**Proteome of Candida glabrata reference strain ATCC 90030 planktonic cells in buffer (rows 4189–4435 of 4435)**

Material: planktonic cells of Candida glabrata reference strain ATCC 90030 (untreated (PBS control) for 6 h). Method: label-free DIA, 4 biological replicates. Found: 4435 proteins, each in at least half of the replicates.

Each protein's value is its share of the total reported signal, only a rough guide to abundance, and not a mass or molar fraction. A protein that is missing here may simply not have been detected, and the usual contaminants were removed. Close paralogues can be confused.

4189. CAGL0H00913g, C-CAP/cofactor C-like domain-containing protein; 0.56 ppm
4190. CAGL0I08591g, Uncharacterized protein; 0.56 ppm, seen in 3 of 4
4191. CAGL0L11968g, Checkpoint protein RAD24-like helical bundle domain-containing protein; 0.56 ppm
4192. CAGL0M07590g, Copper-fist domain-containing protein; 0.55 ppm
4193. CAGL0G08470g, DNA topoisomerase; 0.55 ppm
4194. CAGL0I09108g, Transporter ESBP6; 0.54 ppm
4195. CAGL0M06809g, tRNA wybutosine-synthesizing protein 2; 0.54 ppm
4196. CAGL0D03410g, Uncharacterized protein; 0.54 ppm, seen in 3 of 4
4197. CAGL0G01320g, protein-tyrosine-phosphatase; 0.53 ppm
4198. GEP5, Genetic interactor of prohibitin 5, mitochondrial; 0.53 ppm
4199. CAGL0F05797g, Sister chromatid cohesion protein; 0.53 ppm
4200. PEX4, Ubiquitin-conjugating enzyme E2-21 kDa; 0.53 ppm
4201. CAGL0J09284g, Uncharacterized protein; 0.53 ppm
4202. APQ12, APQ12; 0.53 ppm
4203. CAGL0D04840g, Uncharacterized protein; 0.53 ppm
4204. ERF2, Palmitoyltransferase ERF2; 0.52 ppm, seen in 3 of 4
4205. CAGL0K09130g, Uncharacterized protein; 0.52 ppm
4206. CAGL0L09779g, Uncharacterized protein; 0.52 ppm, seen in 3 of 4
4207. CAGL0K10186g, RecA family profile 1 domain-containing protein; 0.52 ppm
4208. MDM32, Mitochondrial distribution and morphology protein 32; 0.51 ppm
4209. ATG32, Autophagy-related protein 32; 0.51 ppm
4210. CAGL0H06589g, Uncharacterized protein; 0.51 ppm
4211. CAGL0D01210g, Aspartate racemase; 0.51 ppm
4212. CAGL0I07837g, MHF histone-fold complex subunit 1; 0.51 ppm
4213. VIK1, Spindle pole body-associated protein Vik1/Cik1 microtubule binding domain-containing protein; 0.51 ppm
4214. CAGL0L11000g, Tetrapyrrole biosynthesis uroporphyrinogen III synthase domain-containing protein; 0.5 ppm
4215. CCZ1, Vacuolar fusion protein CCZ1; 0.5 ppm
4216. CAGL0L00157g, Uncharacterized protein; 0.5 ppm, seen in 3 of 4
4217. CAGL0I10010g, Protein BTN2; 0.5 ppm
4218. CAGL0B02453g, GTP-binding protein; 0.5 ppm
4219. CAGL0J06622g, C3HC-type domain-containing protein; 0.49 ppm
4220. CAGL0H05203g, Arrestin C-terminal-like domain-containing protein; 0.49 ppm
4221. ADK2, GTP:AMP phosphotransferase, mitochondrial; 0.48 ppm
4222. CAGL0E02431g, DNA topoisomerase I; 0.48 ppm
4223. CAGL0J02156g, BTB domain-containing protein; 0.48 ppm
4224. VPS38, Vacuolar protein sorting-associated protein 38; 0.47 ppm
4225. CSM2, Chromosome segregation in meiosis protein 2; 0.47 ppm
4226. CAGL0I03344g, RanBP2-type domain-containing protein; 0.47 ppm
4227. CAGL0K07007g, RNA-binding protein RMD9-like, mitochondrial; 0.47 ppm
4228. CAGL0G02057g, Uncharacterized protein; 0.46 ppm
4229. CAGL0K05621g, Patatin-like phospholipase domain-containing protein; 0.46 ppm
4230. CAGL0M01078g, Ethionine resistance-conferring protein 1; 0.46 ppm
4231. CAGL0M04543g, Uncharacterized protein; 0.46 ppm
4232. SGF11, SAGA-associated factor 11; 0.46 ppm, seen in 3 of 4
4233. ATP22, Mitochondrial translation factor ATP22; 0.46 ppm, seen in 3 of 4
4234. CAGL0G10021g, Transcription factor IIIA; 0.46 ppm
4235. CAGL0D03344g, E3 ubiquitin-protein ligase; 0.46 ppm
4236. CAGL0C04719g, Vacuolar protein-sorting-associated protein 25; 0.45 ppm, seen in 3 of 4
4237. CAGL0H08954g, rRNA methyltransferase 2, mitochondrial; 0.45 ppm, seen in 2 of 4
4238. CAGL0D06154g, Uncharacterized protein; 0.45 ppm
4239. TDA7, Topoisomerase I damage affected protein 7; 0.45 ppm, seen in 3 of 4
4240. CAGL0L00517g, RNA polymerase II assembly factor RTP1; 0.44 ppm
4241. CAGL0E05192g, NADP-dependent oxidoreductase domain-containing protein; 0.44 ppm
4242. CAGL0M05115g, Uncharacterized protein; 0.44 ppm, seen in 2 of 4
4243. COX10, Protoheme IX farnesyltransferase, mitochondrial; 0.44 ppm
4244. CAGL0H03839g, Putative mitochondrial carrier protein PET8; 0.43 ppm
4245. CAGL0K02981g, N-alpha-acetyltransferase 40; 0.43 ppm
4246. CAGL0A01177g, Phosphoinositide phospholipase C; 0.43 ppm
4247. CAGL0J07216g, DNA damage checkpoint control protein RAD17; 0.43 ppm
4248. SWT21, Protein SWT21; 0.43 ppm
4249. LCD1, DNA damage checkpoint protein LCD1; 0.42 ppm
4250. CAGL0J00297g, Uncharacterized protein; 0.42 ppm, seen in 2 of 4
4251. CAGL0H08888g, ML-like domain-containing protein; 0.42 ppm
4252. WAR1, Zn(2)-C6 fungal-type domain-containing protein; 0.41 ppm
4253. CAGL0J08294g, Bicarbonate transporter-like transmembrane domain-containing protein; 0.4 ppm, seen in 3 of 4
4254. CAGL0F02519g, Zn(2)-C6 fungal-type domain-containing protein; 0.4 ppm
4255. CAGL0M01276g, ATP-dependent helicase IRC3; 0.4 ppm
4256. CAGL0K09262g, RWD domain-containing protein; 0.4 ppm
4257. CAGL0H02299g, Uncharacterized protein; 0.39 ppm
4258. CAGL0G07755g, Telomere length regulation protein conserved domain-containing protein; 0.39 ppm, seen in 3 of 4
4259. CAGL0I04224g, DNA helicase; 0.39 ppm
4260. MGT1, Methylated-DNA--protein-cysteine methyltransferase; 0.39 ppm
4261. CAGL0B01859g, Anaphase-promoting complex subunit 4 long domain-containing protein; 0.38 ppm
4262. CAGL0D04620g, Uncharacterized protein; 0.38 ppm
4263. CAGL0L10384g, Zinc finger PHD-type domain-containing protein; 0.38 ppm
4264. CAGL0J11638g, Serine/threonine-protein kinase; 0.38 ppm
4265. CAGL0I08789g, Pseudouridine synthase RsuA/RluA-like domain-containing protein; 0.38 ppm
4266. CAGL0D00242g, Calnexin-like protein; 0.38 ppm, seen in 3 of 4
4267. CAGL0F06391g, Rab-GAP TBC domain-containing protein; 0.37 ppm, seen in 3 of 4
4268. CAGL0A02145g, SH3 domain-containing protein; 0.37 ppm
4269. EFG2, HTH APSES-type domain-containing protein; 0.37 ppm
4270. CAGL0M11726g, Covalently bound cell wall protein 22; 0.36 ppm
4271. CAGL0G01122g, Uncharacterized protein; 0.36 ppm
4272. CAGL0M04235g, Anaphase-promoting complex subunit 2; 0.36 ppm
4273. ATG5, Autophagy protein 5; 0.36 ppm
4274. MTC6, Maintenance of telomere capping protein 6; 0.36 ppm
4275. CAGL0F04015g, Protein FMP42; 0.36 ppm, seen in 3 of 4
4276. CAGL0C02255g, XPG-I domain-containing protein; 0.36 ppm, seen in 3 of 4
4277. PHO80, PHO85 cyclin PHO80; 0.35 ppm
4278. CAGL0I06853g, Endoplasmic reticulum membrane protein 65; 0.35 ppm
4279. CAGL0J04884g, UBX domain-containing protein; 0.35 ppm
4280. CAGL0G03619g, Amino acid transporter transmembrane domain-containing protein; 0.35 ppm
4281. ALG14, UDP-N-acetylglucosamine transferase subunit ALG14; 0.35 ppm
4282. CAGL0C03487g, Cell division control protein 50; 0.34 ppm
4283. CAGL0K08734g, DUF1746 domain-containing protein; 0.34 ppm
4284. CAGL0I02288g, Cdc23 domain-containing protein; 0.34 ppm
4285. CAGL0E04576g, DBF4-type domain-containing protein; 0.34 ppm
4286. MCH1, Probable transporter MCH1; 0.34 ppm, seen in 3 of 4
4287. CAGL0F07997g, Kelch repeat-containing protein 1; 0.34 ppm
4288. CAGL0D04510g, Protein FMP27, mitochondrial; 0.34 ppm
4289. GAT1, GATA-type domain-containing protein; 0.33 ppm
4290. MPS2, Monopolar spindle protein 2; 0.33 ppm, seen in 3 of 4
4291. CAGL0I07293g, Hyphally-regulated cell wall protein N-terminal domain-containing protein; 0.32 ppm
4292. PFA3, Palmitoyltransferase PFA3; 0.32 ppm
4293. DYN3, Cytoplasmic dynein intermediate light chain DYN3; 0.32 ppm
4294. CAGL0M07183g, Mitochondrial distribution and morphology protein 31; 0.32 ppm, seen in 3 of 4
4295. CAGL0B02673g, Central kinetochore subunit CHL4; 0.32 ppm
4296. CAGL0L11726g, DNA repair protein RAD4; 0.31 ppm
4297. CAGL0K05599g, F-box domain-containing protein; 0.31 ppm, seen in 2 of 4
4298. CAGL0L10428g, G1-specific transcription factors activator MSA1; 0.31 ppm
4299. CAGL0H00572g, TLC domain-containing protein; 0.31 ppm, seen in 2 of 4
4300. SNT309, Pre-mRNA-splicing factor SNT309; 0.31 ppm
4301. CAGL0G05467g, Uncharacterized protein; 0.31 ppm, seen in 3 of 4
4302. MDM34, Mitochondrial distribution and morphology protein 34; 0.3 ppm
4303. CAGL0D04642g, Uncharacterized protein; 0.3 ppm, seen in 3 of 4
4304. CAGL0K08712g, Uncharacterized protein; 0.3 ppm
4305. CAGL0H07733g, A to I editase domain-containing protein; 0.28 ppm
4306. CAGL0M03971g, F-box domain-containing protein; 0.28 ppm
4307. CAGL0K05577g, Uncharacterized protein; 0.28 ppm
4308. SBE2, Protein SBE2; 0.28 ppm, seen in 2 of 4
4309. CAGL0A00165g, Uncharacterized protein; 0.28 ppm
4310. NTG1, Endonuclease III homolog; 0.28 ppm
4311. CAGL0B02057g, Uncharacterized protein; 0.28 ppm
4312. CAGL0I07689g, Vacuolar amino acid transporter YPQ3; 0.27 ppm
4313. CAGL0K04521g, Mitochondrial inner membrane protein COX18; 0.27 ppm
4314. CAGL0H00528g, Histone demethylase JHD2; 0.27 ppm, seen in 2 of 4
4315. CAGL0L06710g, Vacuolar amino acid transporter YPQ3; 0.27 ppm, seen in 3 of 4
4316. PEX32, Peroxin/Ferlin domain-containing protein; 0.26 ppm
4317. REX3, RNA exonuclease 3; 0.26 ppm
4318. PEX2, RING-type E3 ubiquitin transferase (cysteine targeting); 0.26 ppm, seen in 3 of 4
4319. LTE1, Guanine nucleotide exchange factor LTE1; 0.26 ppm
4320. CAGL0J08481g, Uncharacterized protein; 0.26 ppm
4321. CAGL0F02513g, Non-classical export protein 1; 0.25 ppm
4322. CAGL0K07458g, non-specific serine/threonine protein kinase; 0.25 ppm, seen in 3 of 4
4323. CAGL0B00374g, Antisense of depressing factor protein 1; 0.25 ppm
4324. CAGL0G05181g, RTR1-type domain-containing protein; 0.24 ppm
4325. CAGL0D05148g, Uncharacterized protein; 0.24 ppm
4326. SNN1, Biogenesis of lysosome-related organelles complex 1 subunit SNN1; 0.24 ppm
4327. CAGL0L10043g, Protein MTH1; 0.24 ppm, seen in 2 of 4
4328. CAGL0F04499g, Uridine permease; 0.23 ppm, seen in 3 of 4
4329. CAGL0M00264g, Ubiquitin-conjugating enzyme E2C-binding protein; 0.23 ppm
4330. LIG4, DNA ligase 4; 0.23 ppm
4331. CAGL0L05918g, DNA endonuclease activator Ctp1 C-terminal domain-containing protein; 0.23 ppm
4332. CAGL0G08910g, Mitochondrial FAD carrier protein FLX1; 0.22 ppm
4333. CAGL0K04411g, UDENN FLCN/SMCR8-type domain-containing protein; 0.22 ppm
4334. IPL1, Aurora kinase; 0.21 ppm
4335. CAGL0G07579g, C2 domain-containing protein; 0.21 ppm
4336. CAGL0K08976g, Transferrin receptor-like dimerisation domain-containing protein; 0.21 ppm, seen in 3 of 4
4337. SMP3, GPI mannosyltransferase 4; 0.21 ppm, seen in 3 of 4
4338. RRG7, Required for respiratory growth protein 7, mitochondrial; 0.21 ppm
4339. CAGL0K08932g, Aprataxin C2HE/C2H2/C2HC zinc finger domain-containing protein; 0.2 ppm
4340. ZAP1, C2H2-type domain-containing protein; 0.2 ppm
4341. CAGL0M08272g, Amino acid permease/ SLC12A domain-containing protein; 0.2 ppm, seen in 2 of 4
4342. AWP2, Adhesin AWP2; 0.2 ppm, seen in 3 of 4
4343. CAGL0G06116g, WLM domain-containing protein; 0.2 ppm
4344. CAGL0M00682g, Phosphotransferase; 0.19 ppm
4345. CAGL0M06611g, Amino acid transporter transmembrane domain-containing protein; 0.19 ppm, seen in 3 of 4
4346. CAGL0L10252g, Anaphase spindle elongation protein; 0.19 ppm
4347. CAGL0A01606g, Homologous-pairing protein 2 winged helix domain-containing protein; 0.18 ppm
4348. CAGL0F03817g, AB hydrolase-1 domain-containing protein; 0.18 ppm
4349. CAGL0K00693g, Protein kinase domain-containing protein; 0.18 ppm
4350. CAGL0K12254g, Vacuolar import and degradation protein 24; 0.18 ppm
4351. CAGL0M01672g, Major facilitator superfamily (MFS) profile domain-containing protein; 0.17 ppm
4352. CAGL0D04686g, Uncharacterized protein; 0.17 ppm
4353. CAGL0G06468g, Protein ECM3; 0.17 ppm, seen in 3 of 4
4354. CAGL0J09482g, RecQ mediated genome instability protein 1 OB-fold domain-containing protein; 0.17 ppm
4355. CHS7, Chitin synthase export chaperone; 0.17 ppm
4356. CAGL0B00286g, L-serine dehydratase; 0.16 ppm, seen in 3 of 4
4357. CSE4, Histone H3-like centromeric protein CSE4; 0.16 ppm
4358. CAGL0I03894g, ditrans,polycis-polyprenyl diphosphate synthase [(2E,6E)-farnesyldiphosphate specific]; 0.16 ppm, seen in 3 of 4
4359. CAGL0L04686g, AB hydrolase-1 domain-containing protein; 0.15 ppm, seen in 3 of 4
4360. CAGL0D06710g, Uncharacterized protein; 0.15 ppm, seen in 3 of 4
4361. CAGL0M06149g, GYF domain-containing protein; 0.15 ppm
4362. CAGL0E05456g, SWIRM domain-containing protein; 0.15 ppm, seen in 2 of 4
4363. SYM1, Protein SYM1; 0.15 ppm
4364. CAGL0I03564g, Uncharacterized protein; 0.15 ppm
4365. CAGL0B05049g, ATP-dependent helicase IRC20; 0.15 ppm
4366. CAGL0K09218g, Protein YTP1; 0.15 ppm, seen in 3 of 4
4367. CAGL0L09537g, NADH:flavin oxidoreductase/NADH oxidase N-terminal domain-containing protein; 0.15 ppm
4368. KRE29, Uncharacterized protein; 0.15 ppm, seen in 3 of 4
4369. STE12B, Uncharacterized protein; 0.15 ppm
4370. VRG4, GDP-mannose transporter; 0.14 ppm
4371. CAGL0I08811g, Uncharacterized protein; 0.14 ppm
4372. RRG1, Required for respiratory growth protein 1, mitochondrial; 0.14 ppm, seen in 2 of 4
4373. CAGL0F05511g, SET domain-containing protein; 0.14 ppm, seen in 3 of 4
4374. PUS5, 21S rRNA pseudouridine(2819) synthase; 0.14 ppm
4375. CAGL0H00440g, Major facilitator superfamily (MFS) profile domain-containing protein; 0.14 ppm
4376. CAGL0J00715g, Uncharacterized protein; 0.14 ppm, seen in 3 of 4
4377. CAGL0H07799g, DOC domain-containing protein; 0.14 ppm
4378. CAGL0K08294g, Dynein heavy chain, cytoplasmic; 0.14 ppm
4379. CAGL0M08426g, Major facilitator superfamily (MFS) profile domain-containing protein; 0.14 ppm, seen in 2 of 4
4380. CAGL0K09108g, Anaphase-promoting complex subunit 5; 0.14 ppm, seen in 3 of 4
4381. RTG1, BHLH domain-containing protein; 0.13 ppm, seen in 2 of 4
4382. CAGL0I04328g, ATP synthase subunit epsilon, mitochondrial; 0.13 ppm, seen in 3 of 4
4383. CAGL0K06083g, Uncharacterized protein; 0.13 ppm, seen in 3 of 4
4384. CAGL0G06820g, Protein PET130; 0.13 ppm, seen in 3 of 4
4385. CAGL0L03410g, BRCT domain-containing protein; 0.12 ppm
4386. CAGL0B01595g, F-box domain-containing protein; 0.12 ppm, seen in 3 of 4
4387. EME1, Crossover junction endonuclease EME1; 0.12 ppm
4388. CAGL0K12298g, Uncharacterized protein; 0.12 ppm, seen in 3 of 4
4389. SSN8, RNA polymerase II holoenzyme cyclin-like subunit; 0.12 ppm, seen in 2 of 4
4390. CAGL0E04158g, Broad-range acid phosphatase DET1; 0.12 ppm, seen in 3 of 4
4391. CAGL0D01430g, histone deacetylase; 0.11 ppm
4392. CAGL0C03311g, Uncharacterized protein; 0.11 ppm, seen in 2 of 4
4393. CAGL0M05203g, RNA polymerase I-specific transcription initiation factor RRN3; 0.11 ppm
4394. CAGL0I01672g, HECT-type E3 ubiquitin transferase; 0.11 ppm, seen in 3 of 4
4395. CLN1, Biogenesis of lysosome-related organelles complex 1 subunit CNL1; 0.11 ppm, seen in 2 of 4
4396. CAGL0F07293g, Oligopeptide transporter; 0.11 ppm, seen in 3 of 4
4397. CAGL0D05566g, AB hydrolase-1 domain-containing protein; 0.1 ppm, seen in 3 of 4
4398. CAGL0M07942g, FAD-binding FR-type domain-containing protein; 0.1 ppm, seen in 3 of 4
4399. CAGL0G07128g, Non-structural maintenance of chromosome element 5; 0.1 ppm, seen in 3 of 4
4400. CAGL0M01958g, DNA repair and recombination protein RDH54; 0.1 ppm
4401. CAGL0A00913g, Uncharacterized protein; 0.099 ppm, seen in 3 of 4
4402. CAGL0J03256g, protein-tyrosine-phosphatase; 0.098 ppm
4403. ROX1, HMG box domain-containing protein; 0.098 ppm
4404. CAGL0L09999g, Increased recombination centers protein 23; 0.096 ppm, seen in 3 of 4
4405. CAGL0L05742g, Mitochondrial RNA-splicing protein MRS3; 0.095 ppm, seen in 3 of 4
4406. CAGL0J09042g, ditrans,polycis-polyprenyl diphosphate synthase [(2E,6E)-farnesyldiphosphate specific]; 0.094 ppm, seen in 3 of 4
4407. CAGL0E02893g, RNA polymerase I-specific transcription initiation factor RRN6; 0.094 ppm, seen in 3 of 4
4408. CAGL0H09702g, CAP-Gly domain-containing protein; 0.091 ppm, seen in 3 of 4
4409. SNF3, Major facilitator superfamily (MFS) profile domain-containing protein; 0.091 ppm
4410. MRS2, Mitochondrial inner membrane magnesium transporter MRS2; 0.09 ppm, seen in 3 of 4
4411. CAGL0I05390g, Protein kinase domain-containing protein; 0.086 ppm, seen in 3 of 4
4412. COX19, Cytochrome c oxidase assembly protein COX19; 0.086 ppm, seen in 2 of 4
4413. CAGL0E01969g, Manganese transporter SMF1; 0.083 ppm
4414. CAGL0I06710g, MAU2 chromatid cohesion factor-like protein; 0.082 ppm, seen in 2 of 4
4415. CAGL0K09152g, Oxidoreductase ENV9; 0.069 ppm, seen in 2 of 4
4416. HUT1, UDP-galactose transporter homolog 1; 0.065 ppm, seen in 3 of 4
4417. CAGL0D03652g, Ams2/SPT21 N-terminal domain-containing protein; 0.065 ppm, seen in 3 of 4
4418. MAR1, Transcription factor MAR1; 0.065 ppm, seen in 3 of 4
4419. CAGL0I06028g, F-box domain-containing protein; 0.063 ppm, seen in 3 of 4
4420. CAGL0J03608g, Fork-head domain-containing protein; 0.059 ppm, seen in 3 of 4
4421. RFT1, Man(5)GlcNAc(2)-PP-dolichol translocation protein RFT1; 0.053 ppm, seen in 2 of 4
4422. CAGL0K10164g, Cell wall protein SED1; 0.05 ppm, seen in 2 of 4
4423. CAGL0C03916g, Alpha-1,3-mannosyltransferase MNT3; 0.046 ppm
4424. CAGL0G06336g, Myosin-2; 0.045 ppm, seen in 3 of 4
4425. CAGL0H04895g, Platinum sensitivity protein 3; 0.044 ppm, seen in 2 of 4
4426. CAGL0G04939g, F-box domain-containing protein; 0.043 ppm, seen in 2 of 4
4427. EXO5, Exonuclease V, mitochondrial; 0.039 ppm, seen in 3 of 4
4428. CAGL0M11528g, Anaphase-promoting complex subunit 9; 0.033 ppm, seen in 3 of 4
4429. CAGL0H08129g, Protein DFG16; 0.033 ppm
4430. CAGL0K08228g, Uncharacterized protein; 0.03 ppm, seen in 3 of 4
4431. CAGL0D04422g, Uncharacterized protein; 0.028 ppm, seen in 2 of 4
4432. CAGL0F07271g, DNA replication regulator SLD3; 0.019 ppm
4433. GCN4, BZIP domain-containing protein; 0.013 ppm, seen in 2 of 4
4434. CAGL0F00913g, non-specific serine/threonine protein kinase; 0.011 ppm, seen in 2 of 4
4435. CAGL0F07359g, Uncharacterized protein; 0.01 ppm, seen in 2 of 4